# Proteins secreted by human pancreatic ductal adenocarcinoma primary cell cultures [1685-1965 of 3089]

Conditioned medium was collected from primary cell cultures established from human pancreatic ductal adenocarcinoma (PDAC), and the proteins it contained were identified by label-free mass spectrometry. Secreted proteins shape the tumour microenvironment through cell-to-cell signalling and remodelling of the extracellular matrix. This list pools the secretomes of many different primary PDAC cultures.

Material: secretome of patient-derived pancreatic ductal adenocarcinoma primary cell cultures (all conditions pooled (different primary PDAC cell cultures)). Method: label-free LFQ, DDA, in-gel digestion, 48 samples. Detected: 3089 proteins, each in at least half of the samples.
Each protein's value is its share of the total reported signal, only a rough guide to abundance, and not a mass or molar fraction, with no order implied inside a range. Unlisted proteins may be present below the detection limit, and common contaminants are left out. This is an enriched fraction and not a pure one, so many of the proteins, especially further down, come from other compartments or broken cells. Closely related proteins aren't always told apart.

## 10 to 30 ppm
AAMDC [Q9H7C9]: usual location: cytoplasm; ABHD10 [Q9NUJ1]: usual location: mitochondrion; ABI1 [Q8IZP0]: usual location: cytoplasm and nucleus; ACBD3 [Q9H3P7]: usual location: Golgi and mitochondrion; ACOT1/ACOT2 [Q86TX2]: usual location: cytoplasm and cytosol; ACSL4 [O60488]: usual location: mitochondrion and peroxisome; ACTR1B [P42025]: usual location: cytoplasm and cytoskeleton; ADAM15 [Q13444]: usual location: endomembrane system and cell junction; ADAM17 [P78536]: usual location: cell membrane; ADAR [P55265]: usual location: cytoplasm and nucleus; ADD1 [P35611]: usual location: cytoplasm and cytoskeleton; ADISSP [Q9GZN8]: usual location: secreted; ADRM1 [Q16186]: usual location: cytoplasm and nucleus; AFDN [P55196]: usual location: cell junction and adherens junction; AHCYL1 [O43865]: usual location: endoplasmic reticulum and cytoplasm; AIF1L [Q9BQI0]: usual location: cytoplasm and cytoskeleton; AIP [O00170]: usual location: cytoplasm; AKAP12 [Q02952]: usual location: cytoplasm and cell cortex; ALDH1L1 [O75891]: usual location: cytoplasm and cytosol; ANPEP [P15144]: usual location: cell membrane; AP1M1 [Q9BXS5]: usual location: Golgi and cytoplasmic vesicle; APOE [P02649]: usual location: secreted and extracellular space; APPL1 [Q9UKG1]: usual location: early endosome membrane and nucleus; ARSA [P15289]: usual location: endoplasmic reticulum and lysosome; ASL [P04424]; ATP5F1A [P25705]: usual location: mitochondrion and cell membrane; ATP5PF [P18859]: usual location: mitochondrion; BAG2 [O95816].
BAIAP2 [Q9UQB8]: usual location: cytoplasm and membrane; BAX [Q07812]: usual location: mitochondrion and cytoplasm; BOD1L1 [Q8NFC6]: usual location: chromosome; BOLA3 [Q53S33]: usual location: mitochondrion; BUD31 [P41223]: usual location: nucleus; CAMK2D [Q13557]: usual location: cell membrane and sarcolemma; CASK [O14936]: usual location: nucleus and cytoplasm; CAV1 [Q03135]: usual location: Golgi and cell membrane; CAVIN2 [O95810]: usual location: cytoplasm and cytosol; CCDC186 [Q7Z3E2]; CCDC43 [Q96MW1]; CCDC6 [Q16204]: usual location: cytoplasm and cytoskeleton; CCDC86 [Q9H6F5]: usual location: nucleus and chromosome; CCS [O14618]: usual location: cytoplasm; CETN2 [P41208]: usual location: cytoplasm and cytoskeleton; CHMP2A [O43633]: usual location: late endosome membrane and nucleus; CKS2 [P33552]; CLN5 [O75503]: usual location: lysosome and membrane; CLPP [Q16740]: usual location: mitochondrion; CLSTN3 [Q9BQT9]: usual location: postsynaptic cell membrane and endoplasmic reticulum; CNOT3 [O75175]: usual location: cytoplasm and nucleus; CNPY3 [Q9BT09]: usual location: endoplasmic reticulum; COL4A5 [P29400]: usual location: secreted and extracellular space; COL6A3 [P12111]: usual location: secreted and extracellular space; COPS7B [Q9H9Q2]: usual location: cytoplasm and nucleus; COX16 [Q9P0S2]: usual location: mitochondrion; CPNE3 [O75131]: usual location: nucleus and cytoplasm; CPPED1 [Q9BRF8]: usual location: cytoplasm.
CRELD2 [Q6UXH1]: usual location: endoplasmic reticulum; CRYZL1 [O95825]: usual location: early endosome; CSF1 [P09603]: usual location: cell membrane and secreted; CTBP1 [Q13363]: usual location: cytoplasm and nucleus; CTH [P32929]: usual location: cytoplasm; CTNNA2 [P26232]: usual location: cell membrane and cytoplasm; CTNNBL1 [Q8WYA6]: usual location: nucleus and cytoplasm; CTNND1 [O60716]: usual location: cell junction and adherens junction; CUL3 [Q13618]: usual location: nucleus and Golgi; CWC27 [Q6UX04]: usual location: nucleus; CXCL3 [P19876]: usual location: secreted; CYB5A [P00167]: usual location: endoplasmic reticulum and microsome membrane; DAZAP1 [Q96EP5]: usual location: cytoplasm and nucleus; DCTN4 [Q9UJW0]: usual location: cytoplasm and cytoskeleton; DCXR [Q7Z4W1]: usual location: membrane; DDRGK1 [Q96HY6]: usual location: endoplasmic reticulum; DDX19A [Q9NUU7]: usual location: cytoplasm and nucleus; DDX46 [Q7L014]: usual location: nucleus and cajal body; DHFR [P00374]: usual location: mitochondrion and cytoplasm; DNAJA2 [O60884]: usual location: membrane; DNMT1 [P26358]: usual location: nucleus; DPYSL3 [Q14195]: usual location: cytoplasm and cell projection; DTD1 [Q8TEA8]: usual location: nucleus and cytoplasm; DUS3L [Q96G46]; DUSP3 [P51452]: usual location: nucleus and cytoplasm; EEF1E1 [O43324]: usual location: cytoplasm and cytosol; EGFR [P00533]: usual location: cell membrane and endoplasmic reticulum; EGLN1 [Q9GZT9]: usual location: cytoplasm and nucleus.
EMD [P50402]: usual location: nucleus; ENAH [Q8N8S7]: usual location: cytoplasm and cytoskeleton; EPS15 [P42566]: usual location: cytoplasm and cell membrane; ESYT1 [Q9BSJ8]: usual location: endoplasmic reticulum and cell membrane; ETNK1 [Q9HBU6]: usual location: cytoplasm; EXT2 [Q93063]: usual location: Golgi and endoplasmic reticulum; EYA3 [Q99504]: usual location: cytoplasm and nucleus; FAHD2A/FAHD2B [Q96GK7]: usual location: mitochondrion; FAM120A [Q9NZB2]: usual location: cytoplasm and cell membrane; FDX1 [P10109]: usual location: mitochondrion; FGFBP1 [Q14512]: usual location: secreted and extracellular space; FKBP7 [Q9Y680]: usual location: endoplasmic reticulum; FST [P19883]: usual location: secreted and nucleus; GALNT10 [Q86SR1]: usual location: Golgi; GALNT4 [Q8N4A0]: usual location: Golgi; GCC2 [Q8IWJ2]: usual location: cytoplasm and Golgi; GCLM [P48507]; GDF15 [Q99988]: usual location: secreted; GET3 [O43681]: usual location: cytoplasm and endoplasmic reticulum; GLRX5 [Q86SX6]: usual location: mitochondrion; GLS [O94925]: usual location: mitochondrion and cytoplasm; GMDS [O60547]; GNAI2 [P04899]: usual location: cytoplasm and cytoskeleton; GNB2 [P62879]: usual location: cytoplasm and perinuclear region; GOLIM4 [O00461]: usual location: Golgi and endosome membrane; GPX4 [P36969]: usual location: mitochondrion and cytoplasm; GRWD1 [Q9BQ67]: usual location: nucleus and nucleolus; GSPT2 [Q8IYD1]: usual location: cytoplasm.
GTF2F1 [P35269]: usual location: nucleus; GTF2F2 [P13984]: usual location: nucleus; GTF2I [P78347]: usual location: cytoplasm and nucleus; GUK1 [Q16774]: usual location: photoreceptor inner segment and cytoplasm; GUSB [P08236]: usual location: lysosome; HDAC1 [Q13547]: usual location: nucleus; HDHD2 [Q9H0R4]; HGS [O14964]: usual location: cytoplasm and early endosome membrane; HINT2 [Q9BX68]: usual location: mitochondrion; HM13 [Q8TCT9]: usual location: endoplasmic reticulum and membrane; HMBS [P08397]: usual location: cytoplasm and cytosol; HMGN5 [P82970]: usual location: nucleus; HMMR [O75330]: usual location: cell surface and cytoplasm; HNRNPH3 [P31942]: usual location: nucleus; HP1BP3 [Q5SSJ5]: usual location: nucleus and chromosome; HSP90B2P [Q58FF3]; HSPA2 [P54652]: usual location: cytoplasm and cytoskeleton; HSPBP1 [Q9NZL4]; IDH2 [P48735]: usual location: mitochondrion; IGF2 [P01344]: usual location: secreted; IL6ST [P40189]: usual location: cell membrane and secreted; INS/INS-IGF2 [P01308]: usual location: secreted; ITGBL1 [O95965]: usual location: secreted; KIF11 [P52732]: usual location: cytoplasm and cytoskeleton; KIF4B [Q2VIQ3]: usual location: nucleus and cytoplasm; LAMA2 [P24043]: usual location: secreted and extracellular space; LAMTOR5 [O43504]: usual location: lysosome and cytoplasm; LARP1 [Q6PKG0]: usual location: cytoplasm and cytoplasmic granule.
LIG1 [P18858]: usual location: nucleus; LMAN1 [P49257]: usual location: endoplasmic reticulum and Golgi; LRBA [P50851]: usual location: cell membrane and endoplasmic reticulum; LRRFIP2 [Q9Y608]; LSM12 [Q3MHD2]: usual location: cytoplasm; LTBP3 [Q9NS15]: usual location: secreted and extracellular space; LUC7L3 [O95232]: usual location: nucleus; LXN [Q9BS40]: usual location: cytoplasm; LYAR [Q9NX58]: usual location: nucleus and nucleolus; MAP1B [P46821]: usual location: cytoplasm and cytoskeleton; MCM3 [P25205]: usual location: nucleus and chromosome; MCMBP [Q9BTE3]: usual location: nucleus; MMP28 [Q9H239]: usual location: secreted and extracellular space; MRE11 [P49959]: usual location: nucleus and chromosome; MTREX [P42285]: usual location: nucleus and nucleoplasm; MYH10 [P35580]: usual location: cell projection and lamellipodium; MYOF [Q9NZM1]: usual location: cell membrane and nucleus; NAA25 [Q14CX7]: usual location: cytoplasm; NAT10 [Q9H0A0]: usual location: nucleus and nucleolus; NDUFS6 [O75380]: usual location: mitochondrion; NECTIN1 [Q15223]: usual location: cell membrane and cell junction; NECTIN2 [Q92692]: usual location: cell membrane; NEU1 [Q99519]: usual location: lysosome and cell membrane; NIPSNAP3A [Q9UFN0]: usual location: cytoplasm and cytosol; NOP16 [Q9Y3C1]: usual location: nucleus and nucleolus; NOP56 [O00567]: usual location: nucleus and nucleolus; NPC1 [O15118]: usual location: late endosome membrane and lysosome; NPR1 [P16066]: usual location: membrane.
NSF [P46459]: usual location: cytoplasm; NUDT2 [P50583]; NXN [Q6DKJ4]: usual location: cytoplasm and cytosol; OCLN [Q16625]: usual location: cell membrane and cell junction; OGFR [Q9NZT2]: usual location: cytoplasm and nucleus; OXSM [Q9NWU1]: usual location: mitochondrion; P3H1 [Q32P28]: usual location: endoplasmic reticulum and secreted; PAIP1 [Q9H074]: usual location: cytoplasm; PALM2AKAP2 [Q9Y2D5]: usual location: apical cell membrane; PANK4 [Q9NVE7]: usual location: cytoplasm; PAPSS1 [O43252]; PARP6 [Q2NL67]; PAWR [Q96IZ0]: usual location: cytoplasm and nucleus; PCDH7 [O60245]: usual location: cell membrane; PDCD10 [Q9BUL8]: usual location: cytoplasm and Golgi; PDZD8 [Q8NEN9]: usual location: endoplasmic reticulum; PECAM1 [P16284]: usual location: cell membrane and membrane raft; PGRMC1 [O00264]: usual location: microsome membrane and smooth endoplasmic reticulum membrane; PICALM [Q13492]: usual location: cell membrane and membrane; PLA2G15 [Q8NCC3]: usual location: lysosome and secreted; PLD3 [Q8IV08]: usual location: endoplasmic reticulum and lysosome; PLTP [P55058]: usual location: secreted and nucleus; PODXL [O00592]: usual location: apical cell membrane and cell projection; POLE3 [Q9NRF9]: usual location: nucleus; POLR2A [P24928]: usual location: nucleus and cytoplasm; POLR2H [P52434]: usual location: nucleus and nucleolus; PPM1A [P35813]: usual location: nucleus and cytoplasm; PPP1R21 [Q6ZMI0]: usual location: early endosome.
PPP2R2A [P63151]; PPP6C [O00743]: usual location: mitochondrion and cytoplasm; PPP6R3 [Q5H9R7]: usual location: cytoplasm and nucleus; PPWD1 [Q96BP3]: usual location: nucleus; PQBP1 [O60828]: usual location: nucleus and cytoplasmic granule; PREPL [Q4J6C6]: usual location: cytoplasm and cytosol; PRNP [P04156]: usual location: cell membrane and Golgi; PRPF4 [O43172]: usual location: nucleus; PRPF8 [Q6P2Q9]: usual location: nucleus; PRSS2 [P07478]: usual location: secreted and extracellular space; PSG1 [P11464]: usual location: secreted; PSMG3 [Q9BT73]; PSPC1 [Q8WXF1]: usual location: nucleus and nucleolus; PTRHD1 [Q6GMV3]; PURB [Q96QR8]: usual location: nucleus; QSOX2 [Q6ZRP7]: usual location: membrane and secreted; RALA [P11233]: usual location: cell membrane and cleavage furrow; RALB [P11234]: usual location: cell membrane and midbody; RBM17 [Q96I25]: usual location: nucleus; RBM39 [Q14498]: usual location: nucleus; RNF13 [O43567]: usual location: endoplasmic reticulum and late endosome membrane; RPA1 [P27694]: usual location: nucleus and pml body; RPL18A [Q02543]: usual location: cytoplasm; RPL36 [Q9Y3U8]: usual location: cytoplasm and cytosol; RPL37 [P61927]: usual location: cytoplasm; RPL37A [P61513]: usual location: cytoplasm; RRAS [P10301]: usual location: cell membrane; RSL1D1 [O76021]: usual location: nucleus and nucleolus.
RTCA [O00442]: usual location: nucleus and nucleoplasm; SAA1 [P0DJI8]: usual location: secreted; SAFB2 [Q14151]: usual location: cytoplasm and nucleus; SCPEP1 [Q9HB40]: usual location: secreted; SELENOF [O60613]: usual location: endoplasmic reticulum; SERPINB8 [P50452]: usual location: cytoplasm; SERPINF1 [P36955]: usual location: secreted and melanosome; SHISA5 [Q8N114]: usual location: endoplasmic reticulum and nucleus; SHMT1 [P34896]: usual location: cytoplasm; SMC4 [Q9NTJ3]: usual location: nucleus and cytoplasm; SMCHD1 [A6NHR9]: usual location: chromosome; SNRPA1 [P09661]: usual location: nucleus; SNW1 [Q13573]: usual location: nucleus; SNX3 [O60493]: usual location: early endosome and cytoplasmic vesicle; SRP72 [O76094]: usual location: cytoplasm and endoplasmic reticulum; STAT1 [P42224]: usual location: cytoplasm and nucleus; STRN3 [Q13033]: usual location: cytoplasm and membrane; STUB1 [Q9UNE7]: usual location: cytoplasm and nucleus; SUCLG2 [Q96I99]: usual location: mitochondrion; SUPT6H [Q7KZ85]: usual location: nucleus; SZRD1 [Q7Z422]; TAF10 [Q12962]: usual location: nucleus; TCN1 [P20061]: usual location: secreted; TFAM [Q00059]: usual location: mitochondrion; TFF1 [P04155]: usual location: secreted; THBD [P07204]: usual location: membrane; THYN1 [Q9P016]: usual location: nucleus; TIMM8B [Q9Y5J9]: usual location: mitochondrion.
TNFRSF1A [P19438]: usual location: cell membrane and Golgi; TOMM70 [O94826]: usual location: mitochondrion; TOP2A [P11388]: usual location: cytoplasm and nucleus; TOR1AIP1 [Q5JTV8]: usual location: nucleus; TOR1AIP2 [Q8NFQ8]: usual location: endoplasmic reticulum and nucleus; TRA2B [P62995]: usual location: nucleus; TRAP1 [Q12931]: usual location: mitochondrion; TRIM25 [Q14258]: usual location: cytoplasm and stress granule; TRIP11 [Q15643]: usual location: Golgi and cytoplasm; TSTD1 [Q8NFU3]: usual location: cytoplasm and perinuclear region; TUFM [P49411]: usual location: mitochondrion; TXNRD2 [Q9NNW7]: usual location: mitochondrion; U2SURP [O15042]: usual location: nucleus; UBA6 [A0AVT1]; UBE2H [P62256]; UBE2Z [Q9H832]: usual location: cytoplasm and nucleus; UBFD1 [O14562]; UBXN1 [Q04323]: usual location: cytoplasm; UBXN7 [O94888]: usual location: nucleus; UCHL1 [P09936]: usual location: cytoplasm and endoplasmic reticulum; UCHL5 [Q9Y5K5]: usual location: cytoplasm and nucleus; ULBP2/RAET1L [Q9BZM5]: usual location: cell membrane and endoplasmic reticulum; UXS1 [Q8NBZ7]: usual location: Golgi; VPS51 [Q9UID3]: usual location: Golgi and recycling endosome; WASHC2A [Q641Q2]: usual location: early endosome membrane and cell membrane; WDR82 [Q6UXN9]: usual location: nucleus and chromosome; XPOT [O43592]: usual location: nucleus and cytoplasm; ZBTB8OS [Q8IWT0].
ZC3H15 [Q8WU90]: usual location: cytoplasm and nucleus.